**RAB3IP Rab-3A-interacting protein in Homo sapiens**

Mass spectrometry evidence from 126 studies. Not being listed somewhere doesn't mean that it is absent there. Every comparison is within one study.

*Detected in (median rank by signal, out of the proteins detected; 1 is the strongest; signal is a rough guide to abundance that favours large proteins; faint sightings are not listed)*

T-REx-293 cells: #2200 of 8900 (1 study)
EBC-1 cells: #2200 of 7100 (1 study)
Ishikawa cells: #2300 of 6800 (1 study)
Merkel cell carcinoma xenograft tumor (Homo sapiens with Mus musculus): #3000 of 11000 (1 study)
COR-L24 cells: #2700 of 8500 (1 study)
1411H cells: #1400 of 2100 (1 study)
OECM-1 cells: #2600 of 6700 (1 study)
WaGa cells (Homo sapiens with Merkel cell polyomavirus): #2200 of 4200 (1 study)
RKO cells: #2800 of 6500 (4 studies, 1800 to 3900)
PeTa cells: #2200 of 3700 (1 study)
cerebellum: #2400 of 3800 (1 study)
cardiac organoids: #3300 of 6600 (1 study)
PANC-1 cells: #3800 of 8400 (1 study)
TT cells: #3700 of 8100 (1 study)
NCI-H660 cells: #4100 of 9500 (1 study)
iPSC-derived retinal pigment epithelium: #3600 of 7600 (1 study)
MM.1S cells: #3500 of 6900 (4 studies, 3100 to 4100)
embryonic stem cells: #3700 of 7200 (1 study)
iPSC-derived cardiomyocytes: #3400 of 6000 (1 study)
Ramos cells: #3700 of 6600 (3 studies, 2100 to 4400)
NALM-6 cells: #4100 of 8100 (1 study)
sperm: #3300 of 5000 (3 studies, 3200 to 4000)
iPSC-derived cortical neurons: #3200 of 4600 (1 study)
white matter: #3900 of 6900 (1 study)
hippocampus: #3500 of 5300 (1 study)
colorectal cancer organoids: #3800 of 6200 (1 study)
neural progenitor cells: #4200 of 7500 (2 studies, 3100 to 5300)
HEK293T cells: #4200 of 7200 (7 studies, 3100 to 4900)
mammary xenograft tumor (Homo sapiens with Mus musculus): #4500 of 8300 (1 study)
prefrontal cortex: #4600 of 8500 (1 study)
K562 cells: #4400 of 7900 (2 studies, 4200 to 4600)
RC-K8 cells: #4400 of 7800 (1 study)
LS180 cells: #5200 of 11000 (1 study)
SNU-C5 cells: #4500 of 8000 (1 study)
SW1463 cells: #4700 of 8600 (1 study)
LM2 cells: #4400 of 7400 (1 study)
DLD-1 cells: #4500 of 7800 (2 studies, 3900 to 5200)
HCT116 cells: #4800 of 8700 (2 studies, 3600 to 6000)
MCF-7 cells: #4500 of 7600 (4 studies, 3200 to 5600)
HUVEC-CS cells: #4000 of 5900 (1 study)
SNU-C5 cells (Homo sapiens with Escherichia coli): #5000 of 9100 (1 study)
retinal pigment epithelium: #4400 of 7100 (1 study)
renal proximal tubular epithelial cells: #4500 of 7500 (1 study)
Flp-In T-REx 293 cells: #4800 of 8300 (1 study)
renal proximal tubular epithelial cells (Homo sapiens with BK polyomavirus): #4500 of 7500 (1 study)
prostate cancer cells: #5200 of 9600 (1 study)
NCI-H929 cells: #4900 of 8500 (1 study)
Caco-2 cells: #4600 of 7400 (1 study)
T-ALL cells: #4600 of 7500 (1 study)
Huh7 cells: #5400 of 9800 (3 studies, 5100 to 5500)
Caco-2 cells (Homo sapiens with Severe acute respiratory syndrome coronavirus 2): #4700 of 7400 (1 study)
NCI-H1568 cells: #4600 of 7200 (1 study)
HEK293 cells: #5000 of 8200 (8 studies, middle half 4400 to 5400)
HFFF-TERT fibroblasts (Homo sapiens with Human betaherpesvirus 5): #4900 of 7800 (1 study)
colon organoids: #4600 of 6800 (1 study)
hESC-derived organoids: #4700 of 7200 (1 study)
OV81.2 cells: #4700 of 7200 (1 study)
U2OS cells: #5100 of 8300 (2 studies, 4100 to 6100)
cultured breast cell line: #4600 of 6900 (1 study)
urothelial cells: #4800 of 7500 (1 study)
iPSC-derived dopaminergic neurons: #5200 of 8800 (1 study)
urothelial cells (Homo sapiens with BK polyomavirus): #4900 of 7500 (1 study)
OVCAR-3 cells: #5300 of 8700 (2 studies, 4200 to 6300)
HT-29 cells: #5200 of 8300 (4 studies, 4200 to 6200)
HepG2 cells: #4900 of 7300 (2 studies, 3200 to 6700)
Jurkat cells: #5300 of 8300 (2 studies, 4600 to 6000)
Calu-3 cells: #5000 of 7400 (2 studies, 5000 to 5100)
Calu-3 cells (Homo sapiens with Severe acute respiratory syndrome coronavirus 2): #5000 of 7400 (3 studies, 4400 to 5200)
A431 cells: #5300 of 7900 (1 study)
MDA-MB-231 cells: #5800 of 9500 (2 studies, 5800 to 5900)
lymphoma cell lines: #5700 of 9100 (1 study)
colorectal tumor: #6000 of 10000 (1 study)
JJN-3 cells: #5700 of 8400 (1 study)
A549 cells (Homo sapiens with Influenza A virus): #5700 of 8600 (1 study)
LPS141 cells: #5700 of 8200 (1 study)
induced pluripotent stem cells: #6200 of 9600 (2 studies, 6100 to 6300)
SW480 cells: #5900 of 8500 (1 study)
embryoid bodies: #6300 of 9500 (1 study)
lung: #6100 of 8800 (1 study)
D283 Med cells: #6500 of 9600 (1 study)
1321N1 cells: #7300 of 11000 (1 study)
MDA-MB-468 cells: #7600 of 11000 (1 study)

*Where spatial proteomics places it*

cytosol: HEK293 cells, iPSC-CMs
cytosol, including cytoskeleton: HCC827 cells

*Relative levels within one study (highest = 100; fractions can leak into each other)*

SK-BR-3 cells 100, LCC2 cells 100, MCF7 cells 93, HCC70 cells 81, down to HCC1569 cells 39
T47D cells 100, HCC1143 cells 71, MCF7 cells 69, SUM149PT cells 66, down to MDA-MB-157 cells 27
SUM185PE cells 100, MDA-MB-453 cells 86, HCC1599 cells 80, MDA-MB-468 cells 79, down to HCC2157 cells 27
HPB-ALL cells 100, LC4-1 cells 72, MN-60 cells 67, 380 cells 67, down to ALL-PO cells 18
COR-L24 cells 100, TT cells 48, SU.86.86 cells 1

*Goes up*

human 22Rv1 prostate cancer cells vs human RWPE-1 benign prostate epithelial cells; 22Rv1 prostate cancer cells vs benign RWPE-1 cells, both in MEM: 1.9× (n=3)
human Calu-3 cells; SARS-CoV-2 infection (24 h) vs mock: 1.7× (n=3)
embryoid bodies differentiated from human H9 embryonic stem cells vs human H9 embryonic stem cells; embryoid body differentiation vs undifferentiated stem cells: 1.4× (n=3)
embryoid bodies differentiated from human HS980 embryonic stem cells vs human HS980 embryonic stem cells; embryoid body differentiation vs undifferentiated stem cells: 1.4× (n=3)
FACS-sorted erythroid cells from in vitro differentiation of human CD34+ hematopoietic stem and progenitor cells; polychromatophilic stage vs late basophilic stage: 1.6× (n=4)
FACS-sorted erythroid cells from in vitro differentiation of human CD34+ hematopoietic stem and progenitor cells; orthochromatic stage vs polychromatophilic stage: 1.8× (n=4)
patient-derived GNS166 glioma stem cells cultured as adherent neural stem cell cultures; 5 µM FRB44 vs untreated: 2× (n=4)
patient-derived GNS166 glioma stem cells cultured as adherent neural stem cell cultures; 5 µM FRB56 vs untreated: 2.1× (n=4)
human HCC827 lung adenocarcinoma cells; gefitinib-resistant HCC827/GR vs parental HCC827: 4.1× (n=3)
human iPSC-derived cardiomyocytes; day 60 vs day 5 of maturation, cTnC D65A mutant: 5.5× (n=3)
human induced pluripotent stem cells differentiated into keratinocytes in culture; day 17 of differentiation vs day 0: 1.9× (n=5)
early-stage non-small cell lung cancer tumours; large cell neuroendocrine carcinoma vs adenocarcinoma: 1.5× (n=10)
human MCF7 breast cancer cells; long-term estrogen-deprived (LTED) cells in their own estrogen-free medium vs parental cells in normal medium: 1.6× (n=3)
human ReNcell neural stem cells differentiated into neurons; day 18 vs day 0 of neuronal induction, 2D culture: 2.3× (n=2)
human ReNcell neural stem cells differentiated into neurons; day 8 vs day 0 of neuronal induction, 3D culture: 1.6× (n=2)
human ReNcell neural stem cells differentiated into neurons; day 18 vs day 0 of neuronal induction, 3D culture: 1.9× (n=2)
in vitro differentiated human SGBS adipocytes; 10 µM TBBPA vs DMSO (8 days): 2.7× (n=4)
in vitro differentiated human SGBS adipocytes; 10 µM TBBPS vs DMSO (8 days): 1.9× (n=4)
in vitro differentiated human SGBS adipocytes; 10 µM TCBPA vs DMSO (8 days): 2.4× (n=4)
human SH-SY5Y neuroblastoma cells; differentiation for 10 days vs undifferentiated, wild type: 1.7× (n=3)
human naive pluripotent stem cells differentiated in 2D culture toward trophectoderm; 2% DMSO vs N2B27 medium without DMSO: 1.6×

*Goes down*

human CHLA-10 Ewing sarcoma cells with doxycycline-inducible EWSR1-FLI1 shRNA; doxycycline-induced EWSR1-FLI1 knockdown vs untreated: 2.1× (n=3)
human HEK293T cells; MG132 vs DMSO in cysteine-free medium: 1.7× (n=4)
H9 human embryonic stem cells differentiating into induced neurons by NGN2 induction; day 2 vs day 0 of neuronal differentiation: 1.3× (n=2)
human induced pluripotent stem cells differentiated into keratinocytes in culture; passage 0 vs day 17 of differentiation: 1.9× (n=5)
human Ff-I01 iPSCs differentiated into hepatocyte-like cells in 2D culture; day 17 of differentiation vs day 0 iPSCs: 3.2× (n=2)
human K562 leukemia cells; CDS2 knockout vs control sgRNA: 1.7× (n=4)
human RKO colon carcinoma cells; vemurafenib-resistant vs vemurafenib-sensitive parental cells: 2.9× (n=7)
patient-derived SU-DIPGXIII diffuse midline glioma cells; FB23-2 (8 µM, 24 h) vs DMSO: quantified only in DMSO control (n=3)

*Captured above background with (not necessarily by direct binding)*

native mononucleosome chromatin immunoprecipitates from human HEK293T cells; VPS72 antibody IP vs GFP antibody IP: quantified only in VPS72 IP (n=2)

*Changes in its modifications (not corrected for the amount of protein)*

S154 phosphorylation (Q96QF0): human retinal pigment epithelial cells; USP7 inhibitor (2 h) vs untreated: 1.5× lower (n=3)
S154 phosphorylation (Q96QF0): human retinal pigment epithelial cells; USP7 inhibitor (4 h) vs untreated: 1.7× lower (n=2)
S163 phosphorylation (Q96QF0): human DLD-1 cells; 10% serum (10 min) vs untreated: 2.4× higher (n=4)
S165 phosphorylation (Q96QF0): human BL-2 Burkitt lymphoma cells; 30 min anti-IgM stimulation vs unstimulated, both with DMSO solvent: 1.4× higher (n=2)
S263 phosphorylation (Q96QF0): human HaCaT cells; 10% serum (10 min) vs untreated: 15× lower (n=4)
S263 phosphorylation (Q96QF0): human OVCAR5 ovarian cancer cells; cisplatin for 24 h vs untreated, V5 control cells: 2.4× lower (n=4)
S266 phosphorylation (Q96QF0): human BL-2 Burkitt lymphoma cells; 30 min anti-IgM stimulation vs unstimulated, both with DMSO solvent: 1.5× higher (n=2)
S266 phosphorylation (Q96QF0): human BT-474 cells; 10% serum (10 min) vs untreated: 2.9× higher (n=4)
S266 phosphorylation (Q96QF0): human DLD-1 cells; 10% serum (10 min) vs untreated: 2× higher (n=4)
S266 phosphorylation (Q96QF0): FACS-sorted erythroid cells from in vitro differentiation of human CD34+ hematopoietic stem and progenitor cells; orthochromatic stage vs polychromatophilic stage: 5× higher (n=4)
S266 phosphorylation (Q96QF0): human HaCaT cells; 10% serum (10 min) vs untreated: 99× higher (n=4)
S266 phosphorylation (Q96QF0): human HCT116 cells; Salmonella infection (30 min) vs uninfected: 2.7× higher (n=3)
S266 phosphorylation (Q96QF0): human HCT116 cells; Salmonella infection for 2 h vs 30 min: 1.9× lower (n=3)
S266 phosphorylation (Q96QF0): human OVCAR5 ovarian cancer cells; cisplatin for 24 h vs untreated, V5 control cells: 2.1× lower (n=4)
S288 phosphorylation (Q96QF0): human OE19 oesophageal adenocarcinoma cells; lapatinib (24 h) vs DMSO: 2.3× lower (n=3)
S296 phosphorylation (Q96QF0): human DLD-1 cells; 10% serum (10 min) vs untreated: 24× lower (n=4)
S296 phosphorylation (Q96QF0): human HaCaT cells; 10% serum (10 min) vs untreated: 4.4× lower (n=4)
Y85 phosphorylation (Q96QF0): human DLD-1 cells; 10% serum (10 min) vs untreated: 2.1× higher (n=4)